Mus musculus Ndrg3 Protein NDRG3 (entries 1 to 178 of 357)

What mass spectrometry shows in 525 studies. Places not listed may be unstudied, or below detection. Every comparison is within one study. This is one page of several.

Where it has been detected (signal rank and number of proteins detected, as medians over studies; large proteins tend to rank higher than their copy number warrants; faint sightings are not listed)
- cultured hippocampal neurons [no. 310 of 4400 (1 study)]
- hippocampal neurons [no. 490 of 7300 (2 studies, 380 to 600)]
- mixed forebrain culture [no. 380 of 3300 (1 study)]
- cerebellum [no. 450 of 3500 (12 studies, middle half 410 to 620)]
- olfactory bulb [no. 540 of 3600 (3 studies, 180 to 720)]
- frontal cortex [no. 660 of 5400 (2 studies, 150 to 1200)]
- corpus callosum [no. 690 of 5100 (2 studies, 660 to 730)]
- midbrain [no. 720 of 5100 (1 study)]
- primary neurons [no. 1000 of 9200 (1 study)]
- neural retina [no. 860 of 6200 (2 studies, 520 to 1200)]
- cortical thymic epithelial cells [no. 600 of 2900 (1 study)]
- cortico-hippocampal neurons [no. 700 of 3800 (1 study)]
- brainstem [no. 810 of 5000 (2 studies, 780 to 840)]
- cortical neurons [no. 830 of 5200 (8 studies, middle half 550 to 1600)]
- striatum [no. 830 of 4900 (10 studies, middle half 680 to 1200)]
- hippocampus [no. 780 of 4100 (46 studies, middle half 610 to 960)]
- cerebral cortex [no. 810 of 4400 (16 studies, middle half 700 to 1200)]
- retina [no. 760 of 3800 (14 studies, middle half 600 to 990)]
- brain [no. 850 of 4400 (45 studies, middle half 690 to 1100)]
- rod photoreceptors [no. 420 of 1100 (1 study)]
- hypothalamus [no. 880 of 3900 (9 studies, middle half 720 to 1100)]
- embryonic cerebral cortex [no. 1100 of 6200 (2 studies, 990 to 1200)]
- cortex [no. 850 of 3400 (4 studies, 280 to 1300)]
- thymus [no. 1300 of 7800 (3 studies, 1300 to 1700)]
- adipose tissue [no. 1300 of 6500 (1 study)]
- hippocampal CA pyramidal cell layer [no. 990 of 3800 (1 study)]
- circle of Willis [no. 1100 of 4000 (1 study)]
- Purkinje cells [no. 890 of 2600 (1 study)]
- thalamus [no. 1300 of 5200 (2 studies, 810 to 1700)]
- ventral tegmental area [no. 1000 of 3200 (1 study)]
- spermatocytes [no. 1500 of 7000 (1 study)]
- spinal cord [no. 1100 of 3300 (5 studies, 710 to 2000)]
- small intestine [no. 1500 of 6000 (2 studies, 740 to 2200)]
- immortalized bone marrow-derived macrophages [no. 1500 of 5700 (2 studies, 1300 to 1700)]
- prefrontal cortex [no. 1500 of 5600 (4 studies, 880 to 2900)]
- hippocampal slice culture [no. 820 of 1800 (1 study)]
- kidney tubules [no. 1500 of 6100 (2 studies, 1300 to 1800)]
- Ba/F3 cells [no. 1400 of 4900 (3 studies, 1100 to 1900)]
- suprachiasmatic nucleus [no. 780 of 1500 (1 study)]
- nucleus accumbens [no. 890 of 1900 (3 studies, 540 to 900)]
- large intestine [no. 1800 of 7300 (1 study)]
- medial forebrain bundle [no. 800 of 1500 (1 study)]
- medial prefrontal cortex [no. 1000 of 2400 (1 study)]
- dentate gyrus granule cell layer [no. 1300 of 3700 (1 study)]
- forebrain [no. 1400 of 4700 (2 studies, 1000 to 1900)]
- round spermatids [no. 1700 of 6100 (2 studies, 1500 to 1800)]
- embryo head [no. 1800 of 7400 (1 study)]
- intestine [no. 1900 of 7800 (2 studies, 1800 to 2000)]
- neural stem cells [no. 1700 of 6500 (2 studies, 1600 to 1800)]
- reticulocytes [no. 1100 of 2500 (1 study)]
- neuroblastoma tumor [no. 1900 of 8200 (2 studies, 1400 to 2500)]
- motor cortex [no. 990 of 2100 (1 study)]
- cortical cultures [no. 1400 of 4200 (1 study)]
- neural progenitor cells [no. 1500 of 4600 (2 studies, 1100 to 2000)]
- ventral mesencephalon [no. 860 of 1500 (1 study)]
- BV-2 cells [no. 1800 of 6200 (3 studies, 1400 to 2700)]
- CGR8 cells [no. 1800 of 6000 (1 study)]
- C2C12 cells [no. 1800 of 6100 (2 studies, 1700 to 1900)]
- neocortex [no. 1700 of 5100 (1 study)]
- astrocytes [no. 1900 of 6800 (2 studies, 1700 to 2200)]
- forebrain excitatory neurons [no. 1600 of 4700 (1 study)]
- distal colon [no. 1800 of 6000 (1 study)]
- lung adenocarcinoma cells [no. 1700 of 5500 (1 study)]
- caudate putamen [no. 910 of 1500 (1 study)]
- kidney glomerulus [no. 2200 of 8800 (1 study)]
- ileum [no. 1900 of 6100 (1 study)]
- IMG microglial cells [no. 2200 of 7700 (2 studies, 1700 to 2600)]
- GT1-7 cells [no. 1500 of 3700 (1 study)]
- jejunum [no. 2100 of 6700 (2 studies, 2000 to 2200)]
- intestinal crypts [no. 1600 of 3800 (2 studies, 1200 to 2000)]
- CLU177 cells [no. 1600 of 4100 (1 study)]
- subcutaneous white adipose tissue [no. 2000 of 6100 (3 studies, 2000 to 3100)]
- spleen T cells [no. 1500 of 3300 (1 study)]
- glomeruli [no. 2600 of 9700 (1 study)]
- kidney [no. 1900 of 5500 (22 studies, middle half 1700 to 2300)]
- embryonic fibroblasts [no. 2000 of 5900 (22 studies, middle half 1800 to 2700)]
- immortalized macrophages [no. 1900 of 4900 (1 study)]
- small intestine epithelium [no. 1700 of 4200 (2 studies, 1400 to 2100)]
- dorsal root ganglion [no. 2300 of 7900 (3 studies, 1400 to 2400)]
- epididymal white adipose tissue [no. 2200 of 6700 (2 studies, 2000 to 2400)]
- pancreatic cancer organoids [no. 1900 of 5100 (1 study)]
- BMA3.1A7 cells [no. 2000 of 5500 (1 study)]
- dentate gyrus [no. 1700 of 3800 (2 studies, 1400 to 1900)]
- cortical cultures (Mus musculus with Human alphaherpesvirus 1) [no. 1800 of 4100 (1 study)]
- brown adipose tissue [no. 1900 of 4700 (7 studies, 1500 to 2700)]
- pancreatic islets [no. 2100 of 5900 (5 studies, 1300 to 2600)]
- spinal cord neural stem cells [no. 2000 of 5400 (1 study)]
- J774A.1 cells [no. 2100 of 5900 (1 study)]
- splenic CD4+ T cells [no. 1100 of 1700 (1 study)]
- colon (Mus musculus with Citrobacter rodentium) [no. 1900 of 4700 (1 study)]
- proximal colon [no. 2200 of 5900 (1 study)]
- gonadal adipose tissue [no. 2300 of 6400 (1 study)]
- gastric epithelial cells [no. 1900 of 4400 (1 study)]
- tenocytes [no. 2300 of 6200 (1 study)]
- 3T3-L1 adipocytes [no. 1600 of 3000 (1 study)]
- cortical neurons (Mus musculus with West Nile virus) [no. 2000 of 4800 (1 study)]
- hepatoma cells [no. 2800 of 8600 (1 study)]
- CD8+ T cells [no. 2400 of 6800 (10 studies, middle half 2100 to 2900)]
- iKras PDAC cells [no. 2100 of 5100 (1 study)]
- peripheral nerve [no. 1600 of 2900 (1 study)]
- cultured microglia [no. 2500 of 7000 (1 study)]
- NCU10K cells [no. 1800 of 3600 (1 study)]
- blastocyst [no. 2000 of 4400 (3 studies, 1800 to 2100)]
- cancer-associated fibroblasts [no. 2300 of 5500 (1 study)]
- activated B cells [no. 2700 of 7800 (2 studies, 2300 to 3200)]
- posterior presomitic mesoderm [no. 2700 of 7400 (1 study)]
- NIH-3T3 cells [no. 2200 of 4900 (7 studies, 1700 to 3100)]
- pancreatic cancer cells [no. 2700 of 7100 (1 study)]
- CD4+ T cells [no. 2700 of 7100 (7 studies, 2000 to 4400)]
- primary myoblasts [no. 2500 of 6000 (1 study)]
- testis [no. 2400 of 5900 (7 studies, 1600 to 4200)]
- gonadal white adipocytes [no. 2800 of 7600 (1 study)]
- marginal zone B cells [no. 2200 of 4900 (1 study)]
- T cells [no. 2500 of 6100 (3 studies, 2300 to 2900)]
- splenic marginal zone B cells [no. 2200 of 4900 (1 study)]
- MIN6 cells [no. 2900 of 8300 (1 study)]
- glomerulus [no. 2600 of 6300 (3 studies, 2500 to 2800)]
- spermatogonia [no. 2500 of 5900 (2 studies, 2300 to 2700)]
- head [no. 2500 of 5800 (1 study)]
- bone marrow [no. 2800 of 7600 (2 studies, 2200 to 3500)]
- small cell lung cancer cells [no. 2500 of 5700 (1 study)]
- colon [no. 2300 of 4800 (7 studies, 1500 to 3400)]
- lens fiber cells [no. 1600 of 2400 (1 study)]
- brain endothelial cells [no. 2500 of 5500 (3 studies, 1500 to 2600)]
- blood progenitor cells [no. 3000 of 8300 (1 study)]
- tail tendon [no. 1600 of 2300 (1 study)]
- pancreas [no. 2900 of 7400 (2 studies, 2700 to 3100)]
- Hoxb8-derived macrophages [no. 2400 of 5100 (2 studies)]
- MPC3 cells [no. 1700 of 2500 (1 study)]
- B cells [no. 2800 of 6800 (2 studies, 2800 to 2900)]
- colon epithelial cells [no. 2600 of 5800 (4 studies, 2000 to 2900)]
- spinal cord stem cell cultures [no. 2400 of 4900 (1 study)]
- pre-B cells [no. 1900 of 3000 (2 studies, 1800 to 2000)]
- calvarial osteoblasts [no. 2400 of 4800 (1 study)]
- sciatic nerve [no. 2600 of 5500 (6 studies, 1800 to 4300)]
- spleen [no. 2900 of 6600 (11 studies, middle half 2200 to 3600)]
- intestinal organoids [no. 2400 of 4600 (3 studies, 1700 to 2700)]
- bone marrow-derived macrophages [no. 2800 of 6300 (5 studies, 1900 to 3900)]
- B16-F10 cells [no. 3000 of 7400 (1 study)]
- liver endothelial cells [no. 2300 of 4100 (1 study)]
- fibroblasts [no. 2900 of 6400 (2 studies, 2500 to 3200)]
- cecum [no. 2400 of 4200 (1 study)]
- muscle stem cells [no. 2800 of 5900 (2 studies, 2800 to 2900)]
- anterior presomitic mesoderm [no. 3200 of 7500 (1 study)]
- ovary [no. 3100 of 6900 (2 studies, 3000 to 3200)]
- intestinal epithelial cells [no. 3200 of 7300 (1 study)]
- subcutaneous adipose tissue [no. 3500 of 8700 (1 study)]
- lung [no. 3100 of 7000 (9 studies, middle half 2700 to 3500)]
- C2C12 myotubes [no. 2800 of 5400 (2 studies, 1400 to 4200)]
- mIMCD3 cells [no. 2800 of 5400 (1 study)]
- somites [no. 3300 of 7500 (1 study)]
- MutuDC cells [no. 3000 of 6400 (1 study)]
- stomach [no. 3300 of 7700 (3 studies, 2200 to 4200)]
- colon epithelium (Mus musculus with Citrobacter rodentium) [no. 3000 of 6300 (1 study)]
- skin fibroblasts [no. 2800 of 5400 (1 study)]
- Neuro-2a cells [no. 3200 of 7200 (2 studies, 2300 to 4200)]
- submandibular gland [no. 2300 of 3600 (1 study)]
- peritoneal macrophages [no. 3200 of 6800 (1 study)]
- preCFU-E bone marrow progenitors [no. 2600 of 4400 (1 study)]
- microglia [no. 3100 of 6300 (7 studies, 1900 to 3500)]
- activated splenocytes [no. 2800 of 5000 (1 study)]
- skeletal muscle [no. 2600 of 4600 (5 studies, 2300 to 3500)]
- bEnd.3 cells [no. 2900 of 5300 (2 studies, 2200 to 3500)]
- naive CD4+ T cells [no. 2300 of 3500 (2 studies, 2000 to 2600)]
- back skin [no. 2400 of 3600 (1 study)]
- nucleus pulposus [no. 2600 of 4300 (1 study)]
- hippocampal graft (Homo sapiens with Mus musculus) [no. 3400 of 7600 (1 study)]
- ML-1 cells [no. 3300 of 7000 (1 study)]
- Pfa1 cells [no. 2500 of 4100 (1 study)]
- podocytes [no. 3000 of 5500 (2 studies, 2400 to 3500)]
- osteoclasts [no. 2400 of 3500 (1 study)]
- visceral adipose tissue [no. 3800 of 8700 (1 study)]
- cytotoxic T cells [no. 3300 of 6600 (5 studies, 2600 to 4000)]
- lung tumor [no. 2900 of 5000 (2 studies, 2700 to 3000)]
- embryonic stem cells [no. 3100 of 5700 (15 studies, middle half 2800 to 3600)]
- kidney medullary cells [no. 2700 of 4200 (1 study)]
- Hoxb8 progenitor cells [no. 2900 of 4800 (1 study)]
- B16 cells [no. 3200 of 5600 (1 study)]